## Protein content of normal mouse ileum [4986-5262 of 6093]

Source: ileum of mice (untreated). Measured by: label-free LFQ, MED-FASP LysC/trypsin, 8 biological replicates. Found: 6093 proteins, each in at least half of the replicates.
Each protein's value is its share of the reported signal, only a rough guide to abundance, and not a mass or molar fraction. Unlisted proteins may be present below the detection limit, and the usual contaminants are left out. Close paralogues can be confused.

| Rank | Gene | Share (ppm) | Seen in |
| --- | --- | --- | --- |
| 4986 | Mrps18b | 6.2 | 8/8 |
| 4987 | Zswim8 | 6.2 | 8/8 |
| 4988 | Pbdc1 | 6.2 | 8/8 |
| 4989 | Ptrhd1 | 6.2 | 8/8 |
| 4990 | Pttg1ip | 6.2 | 8/8 |
| 4991 | Ate1 | 6.2 | 8/8 |
| 4992 | Adck1 | 6.2 | 8/8 |
| 4993 | Khdrbs3 | 6.2 | 7/8 |
| 4994 | Rrp1 | 6.1 | 8/8 |
| 4995 | Ap4m1 | 6.1 | 8/8 |
| 4996 | Ubr1 | 6.1 | 8/8 |
| 4997 | Phactr4 | 6.1 | 8/8 |
| 4998 | Bptf | 6.1 | 8/8 |
| 4999 | Ugt2b17 | 6.1 | 8/8 |
| 5000 | Rabggtb | 6.1 | 8/8 |
| 5001 | Spag7 | 6.1 | 8/8 |
| 5002 | Lpxn | 6.1 | 8/8 |
| 5003 | Mocos | 6.1 | 7/8 |
| 5004 | Cyp3a25 | 6.1 | 7/8 |
| 5005 | Ttc1 | 6.1 | 8/8 |
| 5006 | Nosip | 6.1 | 8/8 |
| 5007 | Tmem160 | 6.1 | 8/8 |
| 5008 | Erc1 | 6 | 8/8 |
| 5009 | Gtpbp3 | 6 | 8/8 |
| 5010 | Serpina3m | 6 | 7/8 |
| 5011 | Dok1 | 6 | 7/8 |
| 5012 | Ppm1h | 6 | 8/8 |
| 5013 | Slc15a4 | 6 | 7/8 |
| 5014 | Igkv6-15 | 6 | 7/8 |
| 5015 | Pars2 | 6 | 8/8 |
| 5016 | Peak1 | 6 | 6/8 |
| 5017 | Kyat3 | 6 | 8/8 |
| 5018 | Thoc3 | 6 | 7/8 |
| 5019 | Rufy3 | 6 | 8/8 |
| 5020 | Pten | 6 | 7/8 |
| 5021 | Smg9 | 6 | 8/8 |
| 5022 | Gse1 | 6 | 5/8 |
| 5023 | Hmgcr | 6 | 8/8 |
| 5024 | Kif13a | 6 | 8/8 |
| 5025 | Hspb6 | 6 | 8/8 |
| 5026 | Baz1a | 6 | 8/8 |
| 5027 | Ccs | 6 | 5/8 |
| 5028 | Pbk | 6 | 8/8 |
| 5029 | Mapre3 | 6 | 8/8 |
| 5030 | Scaf8 | 6 | 8/8 |
| 5031 | Cnpy4 | 6 | 8/8 |
| 5032 | Vps37c | 5.9 | 8/8 |
| 5033 | Kcnq1 | 5.9 | 8/8 |
| 5034 | Trmt61a | 5.9 | 8/8 |
| 5035 | Thap4 | 5.9 | 8/8 |
| 5036 | Tdrd7 | 5.9 | 8/8 |
| 5037 | C2cd5 | 5.9 | 7/8 |
| 5038 | Nat8f5 | 5.9 | 7/8 |
| 5039 | Gimd1 | 5.9 | 7/8 |
| 5040 | Tsc22d1 | 5.9 | 8/8 |
| 5041 | Sfxn2 | 5.9 | 8/8 |
| 5042 | Wac | 5.9 | 7/8 |
| 5043 | Lpcat4 | 5.9 | 8/8 |
| 5044 | Eva1b | 5.9 | 8/8 |
| 5045 | Txnl4a | 5.9 | 8/8 |
| 5046 | Daxx | 5.9 | 8/8 |
| 5047 | Plaat3 | 5.9 | 8/8 |
| 5048 | Uqcc1 | 5.9 | 7/8 |
| 5049 | Nt5dc1 | 5.9 | 8/8 |
| 5050 | Usp12 | 5.9 | 7/8 |
| 5051 | Cln6 | 5.9 | 8/8 |
| 5052 | Txndc11 | 5.9 | 8/8 |
| 5053 | Cela2a | 5.9 | 5/8 |
| 5054 | Pank4 | 5.9 | 8/8 |
| 5055 | Esrp2 | 5.8 | 8/8 |
| 5056 | Hyal2 | 5.8 | 8/8 |
| 5057 | Chd1l | 5.8 | 7/8 |
| 5058 | Tmem63a | 5.8 | 7/8 |
| 5059 | Nars2 | 5.8 | 8/8 |
| 5060 | Rrs1 | 5.8 | 8/8 |
| 5061 | Srcap | 5.8 | 8/8 |
| 5062 | Nxn | 5.8 | 8/8 |
| 5063 | Scd2 | 5.8 | 8/8 |
| 5064 | Toe1 | 5.8 | 8/8 |
| 5065 | Celf2 | 5.8 | 8/8 |
| 5066 | Trex1 | 5.8 | 7/8 |
| 5067 | Impdh1 | 5.8 | 7/8 |
| 5068 | Mtmr2 | 5.8 | 8/8 |
| 5069 | Entpd6 | 5.8 | 8/8 |
| 5070 | Rhob | 5.8 | 8/8 |
| 5071 | Tlr3 | 5.7 | 8/8 |
| 5072 | Rnf123 | 5.7 | 8/8 |
| 5073 | Unc93b1 | 5.7 | 6/8 |
| 5074 | Kdm3b | 5.7 | 7/8 |
| 5075 | Rab3a | 5.7 | 8/8 |
| 5076 | Tigar | 5.7 | 8/8 |
| 5077 | Cryz | 5.7 | 8/8 |
| 5078 | Stk16 | 5.7 | 8/8 |
| 5079 | Med1 | 5.7 | 8/8 |
| 5080 | Mpeg1 | 5.7 | 8/8 |
| 5081 | Apobr | 5.7 | 8/8 |
| 5082 | Stx6 | 5.7 | 8/8 |
| 5083 | Bod1l | 5.7 | 8/8 |
| 5084 | Znf22 | 5.7 | 8/8 |
| 5085 | Usp43 | 5.7 | 8/8 |
| 5086 | Dab2 | 5.7 | 8/8 |
| 5087 | Angel2 | 5.7 | 7/8 |
| 5088 | Eng | 5.7 | 7/8 |
| 5089 | Mrpl33 | 5.7 | 8/8 |
| 5090 | Tmem115 | 5.7 | 7/8 |
| 5091 | Ighv4-1 | 5.7 | 7/8 |
| 5092 | Stard7 | 5.7 | 5/8 |
| 5093 | Trappc2l | 5.7 | 7/8 |
| 5094 | Borcs6 | 5.7 | 8/8 |
| 5095 | Tbl1x | 5.6 | 8/8 |
| 5096 | Timm10 | 5.6 | 8/8 |
| 5097 | Uhrf1 | 5.6 | 8/8 |
| 5098 | Rpe | 5.6 | 8/8 |
| 5099 | Cap2 | 5.6 | 8/8 |
| 5100 | Dbn1 | 5.6 | 7/8 |
| 5101 | Trafd1 | 5.6 | 8/8 |
| 5102 | Ncf2 | 5.6 | 8/8 |
| 5103 | Pex26 | 5.6 | 5/8 |
| 5104 | Map1lc3a | 5.6 | 8/8 |
| 5105 | Carnmt1 | 5.6 | 8/8 |
| 5106 | Asf1b | 5.6 | 8/8 |
| 5107 | Elovl5 | 5.6 | 8/8 |
| 5108 | Rabgef1 | 5.5 | 8/8 |
| 5109 | Clock | 5.5 | 8/8 |
| 5110 | Npnt | 5.5 | 8/8 |
| 5111 | Mrpl20 | 5.5 | 8/8 |
| 5112 | Als2cl | 5.5 | 8/8 |
| 5113 | Hikeshi | 5.5 | 6/8 |
| 5114 | Dhrsx | 5.5 | 8/8 |
| 5115 | Rab22a | 5.5 | 8/8 |
| 5116 | Tff3 | 5.5 | 6/8 |
| 5117 | P01843 | 5.5 | 7/8 |
| 5118 | Sp110 | 5.5 | 8/8 |
| 5119 | Prkg2 | 5.5 | 6/8 |
| 5120 | Alg3 | 5.5 | 8/8 |
| 5121 | P10404 | 5.5 | 8/8 |
| 5122 | Smap2 | 5.5 | 8/8 |
| 5123 | Sfr1 | 5.4 | 8/8 |
| 5124 | Gnpat | 5.4 | 8/8 |
| 5125 | Slc5a11 | 5.4 | 7/8 |
| 5126 | Was | 5.4 | 6/8 |
| 5127 | Rbm28 | 5.4 | 8/8 |
| 5128 | Exoc6 | 5.4 | 8/8 |
| 5129 | Gpc1 | 5.4 | 8/8 |
| 5130 | Atpaf1 | 5.4 | 7/8 |
| 5131 | Tmcc3 | 5.4 | 8/8 |
| 5132 | Clstn1 | 5.4 | 4/8 |
| 5133 | Morf4l1 | 5.4 | 7/8 |
| 5134 | C1qb | 5.4 | 6/8 |
| 5135 | Qrsl1 | 5.4 | 8/8 |
| 5136 | Pank2 | 5.4 | 8/8 |
| 5137 | Ubl3 | 5.4 | 7/8 |
| 5138 | Ipo8 | 5.4 | 8/8 |
| 5139 | Lipt2 | 5.4 | 7/8 |
| 5140 | Nip7 | 5.4 | 7/8 |
| 5141 | Kat7 | 5.4 | 8/8 |
| 5142 | Ighv1-62-2 | 5.4 | 5/8 |
| 5143 | Clec10a | 5.4 | 8/8 |
| 5144 | Gimap1 | 5.4 | 8/8 |
| 5145 | Tbcc | 5.4 | 8/8 |
| 5146 | Prnp | 5.3 | 8/8 |
| 5147 | Fmn1 | 5.3 | 7/8 |
| 5148 | Xpo6 | 5.3 | 8/8 |
| 5149 | Gbp2b | 5.3 | 8/8 |
| 5150 | Rif1 | 5.3 | 8/8 |
| 5151 | Vps16 | 5.3 | 8/8 |
| 5152 | Rnf214 | 5.3 | 8/8 |
| 5153 | Lamtor4 | 5.3 | 4/8 |
| 5154 | Slc2a1 | 5.3 | 8/8 |
| 5155 | Cebpz | 5.3 | 8/8 |
| 5156 | Yipf2 | 5.3 | 5/8 |
| 5157 | Nckap1l | 5.3 | 8/8 |
| 5158 | Rbm7 | 5.3 | 8/8 |
| 5159 | Ikbkg | 5.3 | 8/8 |
| 5160 | Btnl2 | 5.3 | 6/8 |
| 5161 | Saal1 | 5.3 | 8/8 |
| 5162 | Cyp4f3 | 5.3 | 6/8 |
| 5163 | Them6 | 5.3 | 7/8 |
| 5164 | Fsd1l | 5.3 | 8/8 |
| 5165 | Pde9a | 5.3 | 7/8 |
| 5166 | Rsf1 | 5.3 | 8/8 |
| 5167 | Taok1 | 5.3 | 5/8 |
| 5168 | Cryab | 5.3 | 7/8 |
| 5169 | Slc37a1 | 5.3 | 8/8 |
| 5170 | Anks1a | 5.2 | 8/8 |
| 5171 | Tor4a | 5.2 | 7/8 |
| 5172 | Cpn2 | 5.2 | 8/8 |
| 5173 | Rgs3 | 5.2 | 8/8 |
| 5174 | Nudt9 | 5.2 | 7/8 |
| 5175 | Rrp1b | 5.2 | 8/8 |
| 5176 | Foxp4 | 5.2 | 7/8 |
| 5177 | Ascc1 | 5.2 | 8/8 |
| 5178 | Nckipsd | 5.2 | 6/8 |
| 5179 | Mier1 | 5.2 | 8/8 |
| 5180 | Nt5dc3 | 5.2 | 8/8 |
| 5181 | Rrm2 | 5.2 | 8/8 |
| 5182 | Apobec3 | 5.2 | 8/8 |
| 5183 | Pcp4l1 | 5.2 | 8/8 |
| 5184 | Kcnab2 | 5.2 | 8/8 |
| 5185 | Polr2j | 5.2 | 7/8 |
| 5186 | Chst4 | 5.2 | 8/8 |
| 5187 | Cpa1 | 5.2 | 6/8 |
| 5188 | Nck1 | 5.2 | 8/8 |
| 5189 | Terf2ip | 5.2 | 4/8 |
| 5190 | C8g | 5.2 | 7/8 |
| 5191 | Cox7a2l | 5.1 | 7/8 |
| 5192 | Hook3 | 5.1 | 8/8 |
| 5193 | Phkb | 5.1 | 7/8 |
| 5194 | Stn1 | 5.1 | 7/8 |
| 5195 | Adam17 | 5.1 | 8/8 |
| 5196 | Rtf1 | 5.1 | 7/8 |
| 5197 | Slc35e1 | 5.1 | 8/8 |
| 5198 | Zmat2 | 5.1 | 8/8 |
| 5199 | Eci3 | 5.1 | 8/8 |
| 5200 | Pwp2 | 5.1 | 8/8 |
| 5201 | Capn9 | 5.1 | 8/8 |
| 5202 | Chek2 | 5.1 | 8/8 |
| 5203 | Exog | 5.1 | 8/8 |
| 5204 | Pxk | 5.1 | 5/8 |
| 5205 | Usp48 | 5.1 | 8/8 |
| 5206 | Zc3h14 | 5.1 | 8/8 |
| 5207 | Arhgef40 | 5.1 | 6/8 |
| 5208 | Itgb7 | 5.1 | 8/8 |
| 5209 | Mcm3ap | 5.1 | 7/8 |
| 5210 | Rnf181 | 5.1 | 8/8 |
| 5211 | Chtf18 | 5.1 | 8/8 |
| 5212 | Sppl2a | 5.1 | 7/8 |
| 5213 | Lrp1b | 5 | 6/8 |
| 5214 | Wdr7 | 5 | 8/8 |
| 5215 | Pick1 | 5 | 7/8 |
| 5216 | Tprg1l | 5 | 8/8 |
| 5217 | Efnb2 | 5 | 8/8 |
| 5218 | St3gal6 | 5 | 8/8 |
| 5219 | Cdc123 | 5 | 8/8 |
| 5220 | Znf592 | 5 | 6/8 |
| 5221 | Chd7 | 5 | 7/8 |
| 5222 | Wiz | 5 | 8/8 |
| 5223 | Cttnbp2nl | 5 | 8/8 |
| 5224 | Ensa | 5 | 8/8 |
| 5225 | Mrpl32 | 5 | 8/8 |
| 5226 | Fam50a | 5 | 5/8 |
| 5227 | Klf5 | 5 | 6/8 |
| 5228 | Fhip2b | 5 | 8/8 |
| 5229 | Aftph | 5 | 8/8 |
| 5230 | Hpf1 | 5 | 8/8 |
| 5231 | Pdss1 | 5 | 7/8 |
| 5232 | Dhx8 | 5 | 8/8 |
| 5233 | Lims2 | 5 | 6/8 |
| 5234 | Commd1 | 5 | 7/8 |
| 5235 | Prom1 | 5 | 8/8 |
| 5236 | Sparc | 5 | 8/8 |
| 5237 | Asrgl1 | 5 | 8/8 |
| 5238 | Timm17a | 5 | 8/8 |
| 5239 | Lage3 | 5 | 6/8 |
| 5240 | Vps4a | 5 | 7/8 |
| 5241 | Epb41l5 | 4.9 | 7/8 |
| 5242 | Paqr4 | 4.9 | 6/8 |
| 5243 | Rex1bd | 4.9 | 8/8 |
| 5244 | Med12 | 4.9 | 8/8 |
| 5245 | Pcif1 | 4.9 | 8/8 |
| 5246 | Fahd2a | 4.9 | 8/8 |
| 5247 | Prss3b | 4.9 | 5/8 |
| 5248 | Tmem208 | 4.9 | 7/8 |
| 5249 | Inhca | 4.9 | 8/8 |
| 5250 | Grn | 4.9 | 8/8 |
| 5251 | Pip4k2b | 4.9 | 8/8 |
| 5252 | Slc44a3 | 4.9 | 8/8 |
| 5253 | Senp3 | 4.9 | 8/8 |
| 5254 | C8b | 4.9 | 5/8 |
| 5255 | Cops7b | 4.9 | 8/8 |
| 5256 | Gpkow | 4.9 | 7/8 |
| 5257 | Tars3 | 4.9 | 8/8 |
| 5258 | Mtmr11 | 4.8 | 8/8 |
| 5259 | Gsdmc3 | 4.8 | 8/8 |
| 5260 | Nol7 | 4.8 | 7/8 |
| 5261 | Psd4 | 4.8 | 8/8 |
| 5262 | Pak1ip1 | 4.8 | 8/8 |